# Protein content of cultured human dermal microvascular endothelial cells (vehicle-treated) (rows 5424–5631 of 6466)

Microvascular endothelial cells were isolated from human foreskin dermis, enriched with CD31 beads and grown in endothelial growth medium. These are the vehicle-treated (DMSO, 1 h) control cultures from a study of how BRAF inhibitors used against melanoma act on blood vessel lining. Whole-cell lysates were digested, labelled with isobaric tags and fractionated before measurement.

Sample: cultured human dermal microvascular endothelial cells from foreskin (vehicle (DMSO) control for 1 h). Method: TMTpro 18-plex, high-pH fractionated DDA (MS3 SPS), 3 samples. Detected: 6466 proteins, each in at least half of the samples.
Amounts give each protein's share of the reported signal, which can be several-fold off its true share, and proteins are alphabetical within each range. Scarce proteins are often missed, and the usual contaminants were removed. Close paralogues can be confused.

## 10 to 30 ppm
ACTR5 (Actin-related protein 5); ADAMTS4 (A disintegrin and metalloproteinase with thrombospondin motifs 4); ADAMTSL1 (ADAMTS-like protein 1); ADCY4 (Adenylate cyclase type 4); ADPRH (ADP-ribosylhydrolase ARH1); AGFG2 (Arf-GAP domain and FG repeat-containing protein 2); AIF1L (Allograft inflammatory factor 1-like); ALG10 (Dol-P-Glc:Glc(2)Man(9)GlcNAc(2)-PP-Dol alpha-1,2-glucosyltransferase); ALG6 (Dolichyl pyrophosphate Man9GlcNAc2 alpha-1,3-glucosyltransferase); ARAF (Serine/threonine-protein kinase A-Raf); ASPM (Abnormal spindle-like microcephaly-associated protein); AXL (Tyrosine-protein kinase receptor UFO); BCL7B (B-cell CLL/lymphoma 7 protein family member B); BLTP2 (Bridge-like lipid transfer protein family member 2); BOLA3 (BolA-like protein 3); BORCS6 (BLOC-1-related complex subunit 6); BPNT2 (Golgi-resident adenosine 3',5'-bisphosphate 3'-phosphatase).
BRD1 (Bromodomain-containing protein 1); BTBD10 (BTB/POZ domain-containing protein 10); CACUL1 (CDK2-associated and cullin domain-containing protein 1); CAPN5 (Calpain-5); CBX8 (Chromobox protein homolog 8); CERS5 (Ceramide synthase 5); CHKA (Choline kinase alpha); CHML (Rab proteins geranylgeranyltransferase component A 2); CIAO1 (Probable cytosolic iron-sulfur protein assembly protein CIAO1); CIAO2A (Cytosolic iron-sulfur assembly component 2A); CIR1 (Corepressor interacting with RBPJ 1); COL1A1 (Collagen alpha-1(I) chain); CSNK1D (Casein kinase I isoform delta); CSNK1G1 (Casein kinase I isoform gamma-1); CUTC (Copper homeostasis protein cutC homolog); CWF19L2 (CWF19-like protein 2); CYTH1 (Cytohesin-1).
DCP1B (mRNA-decapping enzyme 1B); DHRS11 (Dehydrogenase/reductase SDR family member 11); DHTKD1 (2-oxoadipate dehydrogenase complex component E1); DNAAF10 (Dynein axonemal assembly factor 10); DPY30 (Protein dpy-30 homolog); DROSHA (Ribonuclease 3); DTWD1 (tRNA-uridine aminocarboxypropyltransferase 1); EDIL3 (EGF-like repeat and discoidin I-like domain-containing protein 3); EED (Polycomb protein EED); EEF1A2 (Elongation factor 1-alpha 2); EPM2AIP1 (EPM2A-interacting protein 1); ESM1 (Endothelial cell-specific molecule 1); ETNK1 (Ethanolamine kinase 1); EVI5L (EVI5-like protein); EXOSC5 (Exosome complex component RRP46); FADS1 (Acyl-CoA (8-3)-desaturase); FGGY (FGGY carbohydrate kinase domain-containing protein).
FOSL1 (Fos-related antigen 1); FOXK2 (Forkhead box protein K2); GNB1L (Guanine nucleotide-binding protein subunit beta-like protein 1); GOLM2 (Protein GOLM2); GOLPH3L (Golgi phosphoprotein 3-like); GOLT1B (Vesicle transport protein GOT1B); GPAT3 (Glycerol-3-phosphate acyltransferase 3); GPN3 (GPN-loop GTPase 3); GPR180 (Integral membrane protein GPR180); GTPBP8 (GTP-binding protein 8); HEATR6 (HEAT repeat-containing protein 6); HECTD4 (Probable E3 ubiquitin-protein ligase HECTD4); HGSNAT (Heparan-alpha-glucosaminide N-acetyltransferase); HOMER1 (Homer protein homolog 1); HPDL (4-hydroxyphenylpyruvate dioxygenase-like protein); HPS5 (BLOC-2 complex member HPS5); HRAS (GTPase HRas).
IFT46 (Intraflagellar transport protein 46 homolog); IL3RA (Interleukin-3 receptor subunit alpha); INTS12 (Integrator complex subunit 12); INTS15 (Integrator complex subunit 15); IRAK3 (Interleukin-1 receptor-associated kinase 3); ITM2A (Integral membrane protein 2A); KAT8 (Histone acetyltransferase KAT8); KDM5C (Lysine-specific demethylase 5C); KIAA2013 (Uncharacterized protein KIAA2013); KLHDC4 (Kelch domain-containing protein 4); KLHL11 (Kelch-like protein 11); KLHL3 (Kelch-like protein 3); LLGL1 (Lethal(2) giant larvae protein homolog 1); LPXN (Leupaxin); LRRC20 (Leucine-rich repeat-containing protein 20); MAN2C1 (Alpha-mannosidase 2C1); MANBA (Beta-mannosidase).
MAX (Protein max); METTL15 (12S rRNA N(4)-cytidine methyltransferase METTL15); METTL5 (rRNA N(6)-adenosine-methyltransferase METTL5); MFSD5 (Molybdate-anion transporter); MGST3 (Glutathione S-transferase 3, mitochondrial); MITD1 (MIT domain-containing protein 1); MRPL23 (Large ribosomal subunit protein uL23m); MRPL49 (Large ribosomal subunit protein mL49); MRPS18B (Small ribosomal subunit protein mS40); MT2A (Metallothionein-2); MTFMT (Methionyl-tRNA formyltransferase, mitochondrial); MTFP1 (Mitochondrial fission process protein 1); MTFR1L (Mitochondrial fission regulator 1-like); N4BP1 (NEDD4-binding protein 1); NANP (N-acylneuraminate-9-phosphatase); NARF (Nuclear prelamin A recognition factor); NARS2 (Asparaginyl-tRNA synthetase).
NDUFAF3 (NADH dehydrogenase [ubiquinone] 1 alpha subcomplex assembly factor 3); NDUFB1 (NADH dehydrogenase [ubiquinone] 1 beta subcomplex subunit 1); NECTIN1 (Nectin-1); NHEJ1 (Non-homologous end-joining factor 1); NIPSNAP1 (Protein NipSnap homolog 1); NOL10 (Nucleolar protein 10); NOL3 (Nucleolar protein 3); NOMO1 (BOS complex subunit NOMO1); NPHP3 (Nephrocystin-3); NUDT19 (Acyl-coenzyme A diphosphatase NUDT19); OSBPL10 (Oxysterol-binding protein-related protein 10); P4HA3 (Prolyl 4-hydroxylase subunit alpha-3); PAN2 (PAN2-PAN3 deadenylation complex catalytic subunit PAN2); PCTP (Phosphatidylcholine transfer protein); PDCD2L (Programmed cell death protein 2-like); PDGFD (Platelet-derived growth factor D); PDSS2 (All trans-polyprenyl-diphosphate synthase PDSS2).
PHF23 (PHD finger protein 23); PIGA (Phosphatidylinositol N-acetylglucosaminyltransferase subunit A); PLA2R1 (Secretory phospholipase A2 receptor); PLEKHF2 (Pleckstrin homology domain-containing family F member 2); PLGRKT (Plasminogen receptor (KT)); PNPO (Pyridoxine-5'-phosphate oxidase); POLA2 (DNA polymerase alpha subunit B); POLI (DNA polymerase iota); POLR3F (DNA-directed RNA polymerase III subunit RPC6); POLR3H (DNA-directed RNA polymerase III subunit RPC8); PPTC7 (Protein phosphatase PTC7 homolog); PRKACB (cAMP-dependent protein kinase catalytic subunit beta); PSMG4 (Proteasome assembly chaperone 4); PTDSS2 (Phosphatidylserine synthase 2); PTGR3 (Prostaglandin reductase 3); PTPMT1 (Phosphatidylglycerophosphatase and protein-tyrosine phosphatase 1); RABAC1 (Prenylated Rab acceptor protein 1).
RAI1 (Retinoic acid-induced protein 1); RBFOX3 (RNA binding protein fox-1 homolog 3); RBMXL1 (RNA binding motif protein, X-linked-like-1); RBPMS (RNA-binding protein with multiple splicing); REEP4 (Receptor expression-enhancing protein 4); RFX5 (DNA-binding protein RFX5); RGS10 (Regulator of G-protein signaling 10); RGS12 (Regulator of G-protein signaling 12); RHOQ (Rho-related GTP-binding protein RhoQ); RNF170 (E3 ubiquitin-protein ligase RNF170); RNF181 (E3 ubiquitin-protein ligase RNF181); RNF2 (E3 ubiquitin-protein ligase RING2); RPUSD4 (Pseudouridylate synthase RPUSD4, mitochondrial); RRP9 (U3 small nucleolar RNA-interacting protein 2); RUFY3 (Protein RUFY3); RWDD4 (RWD domain-containing protein 4); RXRB (Retinoic acid receptor RXR-beta).
SAP130 (Histone deacetylase complex subunit SAP130); SCO1 (Protein SCO1 homolog, mitochondrial); SDC2 (Syndecan-2); SFXN4 (Sideroflexin-4); SH3BGRL2 (SH3 domain-binding glutamic acid-rich-like protein 2); SHFL (Shiftless antiviral inhibitor of ribosomal frameshifting protein); SIRT3 (NAD-dependent protein deacetylase sirtuin-3, mitochondrial); SLBP (Histone RNA hairpin-binding protein); SLC19A1 (Reduced folate transporter); SLC25A40 (Mitochondrial glutathione transporter SLC25A40); SLC27A3 (Long-chain fatty acid transport protein 3); SLC30A9 (Proton-coupled zinc antiporter SLC30A9, mitochondrial); SLC35A4 (SLC35A4 upstream open reading frame protein); SLC37A4 (Glucose-6-phosphate exchanger SLC37A4); SLC38A9 (Neutral amino acid transporter 9); SNUPN (Snurportin-1); SOX17 (Transcription factor SOX-17).
SOX7 (Transcription factor SOX-7); SRP19 (Signal recognition particle 19 kDa protein); STK11IP (Serine/threonine-protein kinase 11-interacting protein); STK39 (STE20/SPS1-related proline-alanine-rich protein kinase); STX10 (Syntaxin-10); TAF1 (Transcription initiation factor TFIID subunit 1); TAPBP (Tapasin); TARS3 (Threonine--tRNA ligase 2, cytoplasmic); TDP1 (Tyrosyl-DNA phosphodiesterase 1); TFDP1 (Transcription factor Dp-1); TGFB2 (Transforming growth factor beta-2 proprotein); THG1L (Probable tRNA(His) guanylyltransferase); TMCC1 (Transmembrane and coiled-coil domains protein 1); TMEM41A (Transmembrane protein 41A); TMSB10 (Thymosin beta-10); TOP3B (DNA topoisomerase 3-beta-1); TRAF5 (TNF receptor-associated factor 5).
TRAM1 (Translocating chain-associated membrane protein 1); TSPAN7 (Tetraspanin-7); TSPYL1 (Testis-specific Y-encoded-like protein 1); TTC21B (Tetratricopeptide repeat protein 21B); TTF1 (Transcription termination factor 1); TUBGCP5 (Gamma-tubulin complex component 5); UBE2E2 (Ubiquitin-conjugating enzyme E2 E2); UBE2V2 (Ubiquitin-conjugating enzyme E2 variant 2); UBN2 (Ubinuclein-2); UCKL1 (Uridine-cytidine kinase-like 1); UNG (Uracil-DNA glycosylase); UNK (RING finger protein unkempt homolog); VPS54 (Vacuolar protein sorting-associated protein 54); WASF1 (Actin-binding protein WASF1); WDR41 (WD repeat-containing protein 41); WIPF1 (WAS/WASL-interacting protein family member 1); XPR1 (Solute carrier family 53 member 1).
ZBTB33 (Transcriptional regulator Kaiso); ZDHHC20 (Palmitoyltransferase ZDHHC20); ZFYVE19 (Abscission/NoCut checkpoint regulator); ZNF609 (Zinc finger protein 609).